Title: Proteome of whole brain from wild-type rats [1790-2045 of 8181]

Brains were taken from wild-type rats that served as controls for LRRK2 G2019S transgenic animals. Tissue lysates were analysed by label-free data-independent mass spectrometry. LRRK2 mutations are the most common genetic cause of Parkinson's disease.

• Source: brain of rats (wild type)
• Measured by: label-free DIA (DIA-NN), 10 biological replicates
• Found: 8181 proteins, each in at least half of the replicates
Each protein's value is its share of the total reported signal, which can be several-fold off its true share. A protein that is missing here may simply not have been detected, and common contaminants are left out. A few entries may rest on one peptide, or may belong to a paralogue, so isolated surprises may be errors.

rank	gene_name	accession	protein_name	share (ppm)	seen_in
1790	Mcts1	Q4G009	Malignant T-cell-amplified sequence 1	63	10/10
1791	Rab39a	D3ZZP2	small monomeric GTPase	63	10/10
1792	Gprc5b	A0A0G2K4B0	G protein-coupled receptor, class C, group 5, member B	63	10/10
1793	Tspan2	Q9JJW1	Tetraspanin-2	63	10/10
1794	Nudt2	Q6PEC0	Bis(5'-nucleosyl)-tetraphosphatase [asymmetrical]	63	10/10
1795	Vps4a	Q793F9	Vacuolar protein sorting-associated protein 4A	63	10/10
1796	Cops5	F7EUU4	COP9 signalosome complex subunit 5	62	10/10
1797	Gyg1	A0A0G2JXP1	glycogenin glucosyltransferase	62	10/10
1798	Cyb5r1	Q5EB81	NADH-cytochrome b5 reductase 1	62	10/10
1799	Elavl4	O09032	ELAV-like protein 4	62	10/10
1800	Exoc8	O54924	Exocyst complex component 8	62	10/10
1801	Ddost	Q641Y0	Dolichyl-diphosphooligosaccharide--protein glycosyltransferase 48 kDa subunit	62	10/10
1802	Grhpr	B0BN46	Glyoxylate reductase/hydroxypyruvate reductase	62	10/10
1803	Snx27	Q8K4V4	Sorting nexin-27	62	10/10
1804	Tusc2	D3Z8Q5	Tumor suppressor 2, mitochondrial calcium regulator	62	10/10
1805	Gk	Q63060	Glycerol kinase	62	10/10
1806	Setd7	D4ADE5	Histone-lysine N-methyltransferase SETD7	62	10/10
1807	Dctn4	Q9QUR2	Dynactin subunit 4	62	10/10
1808	Rims1	Q9JIR4	Regulating synaptic membrane exocytosis protein 1	62	10/10
1809	Aldh1a1	P51647	Aldehyde dehydrogenase 1A1	62	10/10
1810	Hnrnpf	Q794E4	Heterogeneous nuclear ribonucleoprotein F	62	10/10
1811	Vars1	Q04462	Valine--tRNA ligase	62	10/10
1812	Strn4	F1M6V8		62	10/10
1813	Hnrnpul2	D4ABT8	Heterogeneous nuclear ribonucleoprotein U-like 2	62	10/10
1814	Plpp3	P97544	Phospholipid phosphatase 3	61	10/10
1815	Itsn1	Q9WVE9	Intersectin-1	61	10/10
1816	Bcap31	Q6AY58		61	10/10
1817	Marcksl1	Q9EPH2	MARCKS-related protein	61	10/10
1818	Apeh	P13676	Acylamino-acid-releasing enzyme	61	10/10
1819	Prkce	P09216	Protein kinase C epsilon type	61	10/10
1820	Lamc1	F1MAA7	Laminin subunit gamma-1	61	10/10
1821	Arfgap1	Q62848	ADP-ribosylation factor GTPase-activating protein 1	61	10/10
1822	Pex5l	Q925N3	PEX5-related protein	61	10/10
1823	GLTP	B0BNM9	Glycolipid transfer protein	61	10/10
1824	Cds2	Q91XU8	Phosphatidate cytidylyltransferase 2	61	10/10
1825	Ndrg3	Q6AYR2	Protein NDRG3	61	10/10
1826	Ccny	F1MA89	Cyclin Y	61	10/10
1827	Arpp21	Q5FVI0		61	10/10
1828	Micu1	Q6P6Q9	Calcium uptake protein 1, mitochondrial	61	10/10
1829	Plxnb1	D3ZDX5	Plexin-B1	61	10/10
1830	Pdpk1	O55173	3-phosphoinositide-dependent protein kinase 1	61	10/10
1831	Pde1a	A0A0G2JZX9	Phosphodiesterase	61	10/10
1832	Mapk12	Q63538	Mitogen-activated protein kinase 12	61	10/10
1833	Rps27	Q71TY3	Small ribosomal subunit protein eS27	61	10/10
1834	Jup	Q6P0K8	Junction plakoglobin	61	10/10
1835	Acss1	D3ZZN3	Acetyl-coenzyme A synthetase	61	10/10
1836	Tmed7	D3ZTX0	Transmembrane emp24 domain-containing protein 7	61	10/10
1837	Ktn1	D4A4Z9	Kinectin 1	61	10/10
1838	Sord	P27867	Sorbitol dehydrogenase	61	10/10
1839	Sar1a	Q6AY18	small monomeric GTPase	61	10/10
1840	Nceh1	B2GV54	Neutral cholesterol ester hydrolase 1	61	10/10
1841	Mark1	O08678	Serine/threonine-protein kinase MARK1	60	10/10
1842	Myh11	E9PTU4	Myosin-10	60	10/10
1843	Sub1	Q63396	Activated RNA polymerase II transcriptional coactivator p15	60	10/10
1844	Bzw2	Q9WTT7	eIF5-mimic protein 1	60	10/10
1845	Myo18a	A0A0G2JY08	Myosin XVIIIa	60	10/10
1846	Stub1	A6HD62	E3 ubiquitin-protein ligase CHIP	60	10/10
1847	Ngef	Q5BKC9	Ephexin-1	60	10/10
1848	Ruvbl2	G3V8T5	RuvB-like helicase	60	10/10
1849	Hmgn5	B4F777	High mobility group nucleosome-binding domain-containing protein 5	60	10/10
1850	Gtf2i	Q5U2Y1	General transcription factor II-I	60	10/10
1851	Mark2	O08679	Serine/threonine-protein kinase MARK2	60	10/10
1852	Sphkap	P0C6C0	A-kinase anchor protein SPHKAP	60	10/10
1853	Bles03	Q566Q8	UPF0696 protein C11orf68 homolog	60	10/10
1854	Ak3	Q6P2A5	GTP:AMP phosphotransferase AK3, mitochondrial	60	10/10
1855	Hnrnpll	D4A3E1	Heterogeneous nuclear ribonucleoprotein L-like	60	10/10
1856	Nrdc	P47245	Nardilysin	60	10/10
1857	Rab3gap1	P69735	Rab3 GTPase-activating protein catalytic subunit	60	10/10
1858	Ppp2ca	P63331	Serine/threonine-protein phosphatase 2A catalytic subunit alpha isoform	60	10/10
1859	Snu13	P55770	NHP2-like protein 1	60	10/10
1860	Spcs2	D3ZD11	Signal peptidase complex subunit 2	60	10/10
1861	Numa1	F7FF45	Nuclear mitotic apparatus protein 1	60	10/10
1862	Cul5	Q9JJ31	Cullin-5	60	10/10
1863	Cyb5b	P04166	Cytochrome b5 type B	60	10/10
1864	Eif4e	P63074	Eukaryotic translation initiation factor 4E	60	10/10
1865	Luc7l2	B2RYP6	RNA-binding protein Luc7-like	59	10/10
1866	Rgs6	A0A0G2JUG4	Regulator of G-protein signaling 6	59	10/10
1867	Ilf2	B2RZC6	Interleukin enhancer-binding factor 2	59	10/10
1868	Isyna1	Q6AYK3	Inositol-3-phosphate synthase 1	59	10/10
1869	Scrn3	A0A0G2K189	Secernin 3	59	10/10
1870	Slc30a1	Q62720	Proton-coupled zinc antiporter SLC30A1	59	10/10
1871	Stx6	Q63635	Syntaxin-6	59	10/10
1872	Slc7a14	A0A0G2K1G8	Solute carrier family 7, member 14	59	10/10
1873	Tmpo	Q62733	Lamina-associated polypeptide 2, isoform beta	59	10/10
1874	Pcbd2	M0RCX0	Thioredoxin domain containing 15	59	10/10
1875	Cdv3	Q5XIM5	Protein CDV3 homolog	59	10/10
1876	Cdc37	Q63692	Hsp90 co-chaperone Cdc37	59	10/10
1877	Rdh11	Q6AXX5	NADP-retinol dehydrogenase	59	10/10
1878	Snx1	Q99N27	Sorting nexin-1	59	10/10
1879	Acadvl	P45953	Very long-chain specific acyl-CoA dehydrogenase, mitochondrial	59	10/10
1880	Cd34	B1PLB1	CD34 antigen isoform 2	59	10/10
1881	Rcan2	Q8CH27	Calcipressin-2	59	10/10
1882	Nckipsd	D3ZWX4	NCK interacting protein with SH3 domain	59	10/10
1883	Washc3	D3ZKX1	WASH complex subunit 3	59	10/10
1884	Ptbp2	Q66H20	Polypyrimidine tract-binding protein 2	59	10/10
1885	Eif4a1	Q6P3V8	RNA helicase	58	10/10
1886	Rps26	P62856	Small ribosomal subunit protein eS26	58	10/10
1887	Mpi	Q68FX1	Mannose-6-phosphate isomerase	58	10/10
1888	Txndc17	B0K010	Thioredoxin domain-containing protein 17	58	10/10
1889	Rab9b	D3ZP15	small monomeric GTPase	58	10/10
1890	Pdap1	Q62785	28 kDa heat- and acid-stable phosphoprotein	58	10/10
1891	Trim3	G3V8D6	RING-type E3 ubiquitin transferase	58	10/10
1892	Map1s	P0C5W1	Microtubule-associated protein 1S	58	10/10
1893	Hpcal4	P35332	Hippocalcin-like protein 4	58	10/10
1894	Ccdc177	D4A8V2	Coiled-coil domain containing 177	58	10/10
1895	Anlnl1	M0R9N8	Anillin	58	10/10
1896	Gclc	P19468	Glutamate--cysteine ligase catalytic subunit	58	10/10
1897	Eif3d	Q6AYK8	Eukaryotic translation initiation factor 3 subunit D	58	10/10
1898	Plcd1	G3V9D1		58	10/10
1899	Eif4g1	D4AD15	Eukaryotic translation initiation factor 4 gamma 1	57	10/10
1900	Pam	P14925	Peptidylglycine alpha-amidating monooxygenase	57	10/10
1901	Hexb	Q6AXR4	Beta-hexosaminidase subunit beta	57	10/10
1902	Gart	G3V918	Trifunctional purine biosynthetic protein adenosine-3	57	10/10
1903	Nek7	D3ZBE5	Serine/threonine-protein kinase Nek7	57	10/10
1904	Prrc1	Q3T1I4	Protein PRRC1	57	10/10
1905	Abhd12	Q6AYT7	Lysophosphatidylserine lipase ABHD12	57	10/10
1906	Nebl	A0A096MJG7		57	10/10
1907	Dvl1	Q9WVB9	Segment polarity protein dishevelled homolog DVL-1	57	10/10
1908	Armc1	B0BN83	Armadillo repeat-containing protein 1	57	10/10
1909	Timm44	O35094	Mitochondrial import inner membrane translocase subunit TIM44	57	10/10
1910	Sec61a1	P61621	Protein transport protein Sec61 subunit alpha isoform 1	57	10/10
1911	Camsap2	D4AEC2	Calmodulin-regulated spectrin-associated protein 2	57	10/10
1912	Gpx4	P36970	Phospholipid hydroperoxide glutathione peroxidase	57	10/10
1913	Plcl1	Q62688	Inactive phospholipase C-like protein 1	57	10/10
1914	Rrbp1	F1M853	Ribosome-binding protein 1	57	10/10
1915	Lamp1	P14562	Lysosome-associated membrane glycoprotein 1	57	10/10
1916	Pithd1	D4ABS5		57	10/10
1917	Adprh	Q02589	ADP-ribosylhydrolase ARH1	57	10/10
1918	Ttc7b	A0A0G2JXJ6	Tetratricopeptide repeat domain 7B	57	10/10
1919	Plxna3	D3ZPX4	Plexin-A3	57	10/10
1920	Ppil1	Q4KLI4	Peptidyl-prolyl cis-trans isomerase	57	10/10
1921	Plscr3	Q6QBQ4	Phospholipid scramblase 3	57	10/10
1922	Gnai3	P08753	Guanine nucleotide-binding protein G(i) subunit alpha-3	57	10/10
1923	Lamtor5	D3ZF11	Ragulator complex protein LAMTOR5	57	10/10
1924	Tnpo2	D3ZER6	Transportin 2	57	10/10
1925	Ybx1	P62961	Y-box-binding protein 1	57	10/10
1926	Copb1	P23514	Coatomer subunit beta	57	10/10
1927	Cd44	P26051	CD44 antigen	57	10/10
1928	Txndc12	Q498E0	Thioredoxin domain-containing protein 12	57	10/10
1929	Mat2b	Q5U2R0	Methionine adenosyltransferase 2 subunit beta	57	10/10
1930	Tpr	F1MA98	Nucleoprotein TPR	56	10/10
1931	Pfdn1	D3ZX38	Prefoldin subunit 1	56	10/10
1932	Sntb1	D3ZWC6	Beta-1-syntrophin	56	10/10
1933	Necab1	Q9ESB5	N-terminal EF-hand calcium-binding protein 1	56	10/10
1934	Ogfod1	D4ACB4	Prolyl 3-hydroxylase OGFOD1	56	10/10
1935	Eml2	Q6P6T4	Echinoderm microtubule-associated protein-like 2	56	10/10
1936	Ncoa5	D3ZEI6	Nuclear receptor coactivator 5	56	10/10
1937	Prkaca	A1L1M0	cAMP-dependent protein kinase catalytic subunit alpha	56	10/10
1938	Endod1	D3ZIP8	Endonuclease domain containing 1	56	10/10
1939	Cryl1	Q811X6	Lambda-crystallin homolog	56	10/10
1940	Sec24c	A0A0G2JZF0	SEC24 homolog C, COPII coat complex component	56	10/10
1941	Relch	D3ZJ01	RAB11-binding protein RELCH	56	10/10
1942	Slc25a1	P32089	Tricarboxylate transport protein, mitochondrial	56	10/10
1943	Isoc1	F2Z3T7	Isochorismatase domain-containing protein 1	56	10/10
1944	Rps15a	P62246	Small ribosomal subunit protein uS8	56	10/10
1945	Chmp5	Q4QQV8	Charged multivesicular body protein 5	56	10/10
1946	Iah1	Q711G3	Isoamyl acetate-hydrolyzing esterase 1 homolog	56	10/10
1947	Igsf21	M0RAS4	Immunoglobulin superfamily member 21	56	10/10
1948	Nrgn	Q04940	Neurogranin	56	10/10
1949	Hmg20a	D3Z937	High mobility group protein 20A	56	10/10
1950	Gmps	Q4V7C6	GMP synthase [glutamine-hydrolyzing]	56	10/10
1951	Dnajb6	Q6AYU3	DnaJ homolog subfamily B member 6	56	10/10
1952	Mtss2	D4A3S6	MTSS I-BAR domain containing 2	55	10/10
1953	Numbl	A1L1I3	Numb-like protein	55	10/10
1954	Kyat3	Q58FK9	Kynurenine--oxoglutarate transaminase 3	55	10/10
1955	Arsa	Q32KK2	Arylsulfatase A	55	10/10
1956	Nucks1	Q9EPJ0	Nuclear ubiquitous casein and cyclin-dependent kinase substrate 1	55	10/10
1957	Cops8	Q6P4Z9	COP9 signalosome complex subunit 8	55	10/10
1958	Slc9a1	P26431	Sodium/hydrogen exchanger 1	55	10/10
1959	Rcc1	B1H227	Regulator of chromosome condensation 1	55	10/10
1960	Ubl4a	B2GV38	Ubiquitin-like protein 4A	55	10/10
1961	Tnc	A0A0G2K1L0	Tenascin	55	10/10
1962	Tmem38b	Q68FV1	Trimeric intracellular cation channel type B	55	9/10
1963	Pmm2	B5DF46	Phosphomannomutase	55	10/10
1964	Plch2	D4AAX6	Phosphoinositide phospholipase C	55	10/10
1965	Uba3	Q99MI7	NEDD8-activating enzyme E1 catalytic subunit	55	10/10
1966	Rab8b	P70550	Ras-related protein Rab-8B	55	10/10
1967	Kyat1	Q08415	Kynurenine--oxoglutarate transaminase 1	55	10/10
1968	Aplp1	F1LRS5	Amyloid beta precursor like protein 1	55	10/10
1969	Agk	D3Z9L0	Acylglycerol kinase, mitochondrial	55	10/10
1970	Rbm14	M0R9Q1	RNA-binding protein 14	55	10/10
1971	Etl4	M0R5H1	Enhancer trap locus 4	55	10/10
1972	Llgl1	G3V6I1	Lethal(2) giant larvae protein homolog 1	55	10/10
1973	Rpl24	P83732	Large ribosomal subunit protein eL24	55	10/10
1974	Rap2c	D3ZK56	Ras-related protein Rap-2	55	10/10
1975	Xpo7	A0A0G2JWA3	Exportin 7	55	10/10
1976	Nlgn3	Q62889	Neuroligin-3	55	10/10
1977	Nid2	B5DFC9	Nidogen-2	55	10/10
1978	Ppm1e	Q80Z30	Protein phosphatase 1E	54	10/10
1979	Erp44	Q5VLR5		54	10/10
1980	Stx18	Q68FW4	Syntaxin-18	54	10/10
1981	Chmp2a	B2RZB5		54	10/10
1982	Gucy1a2	Q9WVI4	Guanylate cyclase soluble subunit alpha-2	54	10/10
1983	Cpq	Q6IRK9	Carboxypeptidase Q	54	10/10
1984	Snrpb	P17136	Small nuclear ribonucleoprotein-associated protein B	54	10/10
1985	Txnrd1	O89049	Thioredoxin reductase 1, cytoplasmic	54	10/10
1986	Aldh18a1	D3ZIE9		54	10/10
1987	Vps45	O08700	Vacuolar protein sorting-associated protein 45	54	10/10
1988	Pum1	D3Z8L5	Pumilio homolog 1	54	10/10
1989	Psmf1	Q5XIU5	Proteasome inhibitor PI31 subunit	54	10/10
1990	Wasf3	M0R7F3	Wiskott-Aldrich syndrome protein family member	54	10/10
1991	Rab3gap2	D4ABP4	RAB3 GTPase activating non-catalytic protein subunit 2	54	10/10
1992	Lynx1	D4A6F2	Ly-6/neurotoxin-like protein 1	54	10/10
1993	Cetn2	G3V9W0	Centrin 2	54	10/10
1994	Dclk2	Q5MPA9	Serine/threonine-protein kinase DCLK2	54	10/10
1995	Plaa	P54319	Phospholipase A-2-activating protein	54	10/10
1996	Eif3l	G3V7G9	Eukaryotic translation initiation factor 3 subunit L	54	10/10
1997	Mvp	Q62667	Major vault protein	54	10/10
1998	Arhgef11	Q9ES67	Rho guanine nucleotide exchange factor 11	54	10/10
1999	Gsr	F1LRE1	glutathione-disulfide reductase	54	10/10
2000	Abcb8	Q5RKI8	Mitochondrial potassium channel ATP-binding subunit	54	10/10
2001	Puf60	Q9WV25	Poly(U)-binding-splicing factor PUF60	53	10/10
2002	Grm3	P31422	Metabotropic glutamate receptor 3	53	10/10
2003	Mxra7	M0RA39	Matrix remodeling associated 7	53	10/10
2004	Ralb	P36860	Ras-related protein Ral-B	53	10/10
2005	Epn2	Q505I9	Epsin 2	53	10/10
2006	Taok1	O88664	Serine/threonine-protein kinase TAO1	53	10/10
2007	Sh3gl3	O35180	Endophilin-A3	53	10/10
2008	Nid1	F1LM84	Nidogen 1	53	10/10
2009	Foxj3	A0A0G2JWM4	Forkhead box J3	53	10/10
2010	Vgf	P20156	Neurosecretory protein VGF	53	10/10
2011	Nfs1	Q99P39	Cysteine desulfurase	53	10/10
2012	Clint1	Q6DGF2	Enthoprotin	53	10/10
2013	Comt	P22734	Catechol O-methyltransferase	53	10/10
2014	Cpm	D4A9Q5		53	10/10
2015	Uggt1	Q9JLA3	UDP-glucose:glycoprotein glucosyltransferase 1	53	10/10
2016	Lrpap1	Q99068	Alpha-2-macroglobulin receptor-associated protein	53	10/10
2017	Pfdn5	B5DFN4	Prefoldin subunit 5	53	10/10
2018	Serpinh1	Q5RJR9		53	10/10
2019	Asmtl	D4AA35	Acetylserotonin O-methyltransferase-like	53	10/10
2020	Asap1	Q1AAU6	Arf-GAP with SH3 domain, ANK repeat and PH domain-containing protein 1	53	10/10
2021	Sh3glb1	Q6AYE2	Endophilin-B1	53	10/10
2022	Msn	O35763	Moesin	53	10/10
2023	Iars1	F1LS86	Isoleucine--tRNA ligase, cytoplasmic	53	10/10
2024	Arhgef4	D3ZKB4	Rho guanine nucleotide exchange factor 4	53	10/10
2025	Nup35	Q68FY1	Nucleoporin NUP35	53	10/10
2026	Ubqln2	D4AA63	Ubiquilin 2	53	10/10
2027	Glrx5	D4ADD7	Glutaredoxin-related protein 5, mitochondrial	53	10/10
2028	Nolc1	P41777	Nucleolar and coiled-body phosphoprotein 1	53	10/10
2029	Cnr1	P20272	Cannabinoid receptor 1	53	10/10
2030	Ubap2l	E9PTR4		53	10/10
2031	Ndufaf4	Q9NQR8	NADH dehydrogenase [ubiquinone] 1 alpha subcomplex assembly factor 4	52	10/10
2032	Cadps2	F1LWT1	Calcium dependent secretion activator 2	52	10/10
2033	Rbm8a	Q27W01	RNA-binding protein 8A	52	10/10
2034	Stt3a	B4F7C9	Dolichyl-diphosphooligosaccharide--protein glycosyltransferase subunit STT3A	52	10/10
2035	Dock4	F1LZ81	Dedicator of cytokinesis 4	52	10/10
2036	Llgl2	A0A0G2JU05	LLGL scribble cell polarity complex component 2	52	10/10
2037	Arl6ip1	Q7TMZ5	ADP-ribosylation factor like GTPase 6 interacting protein 1	52	10/10
2038	Inf2	E9PT22	Inverted formin-2	52	10/10
2039	Timm50	D3ZJX5	Mitochondrial import inner membrane translocase subunit TIM50	52	10/10
2040	Ptgr2	Q5BK81	Prostaglandin reductase 2	52	10/10
2041	Dlgap4	P97839	Disks large-associated protein 4	52	10/10
2042	Timm22	Q9JKW1	Mitochondrial import inner membrane translocase subunit Tim22	52	10/10
2043	Acin1	E9PST5	Apoptotic chromatin condensation inducer in the nucleus	52	10/10
2044	Snrpd2	B5DES0	Small nuclear ribonucleoprotein Sm D2	52	10/10
2045	Hddc2	D3ZKT8	5'-deoxynucleotidase HDDC2	52	10/10